Title: SLC4A4 Anion exchange protein, Macaca mulatta

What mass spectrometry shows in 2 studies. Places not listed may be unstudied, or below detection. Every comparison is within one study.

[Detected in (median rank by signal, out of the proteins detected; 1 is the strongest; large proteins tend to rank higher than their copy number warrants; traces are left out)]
kidney — no. 290 of 5900 (1 study)
hypothalamus — no. 350 of 6100 (1 study)
supramarginal gyrus — no. 520 of 6200 (1 study)
superior temporal gyrus — no. 570 of 6000 (1 study)
hippocampus — no. 580 of 5800 (1 study)
frontal pole — no. 590 of 6000 (1 study)
primary visual cortex — no. 340 of 1200 (1 study)
pancreas — no. 790 of 5300 (1 study)
entorhinal cortex — no. 390 of 1300 (1 study)
dorsolateral prefrontal cortex — no. 380 of 1100 (1 study)
thyroid gland — no. 1200 of 5000 (1 study)
duodenum — no. 1700 of 5900 (1 study)
ileocecum — no. 1900 of 5300 (1 study)
cecum — no. 2100 of 6500 (1 study)
stomach — no. 3600 of 6600 (1 study)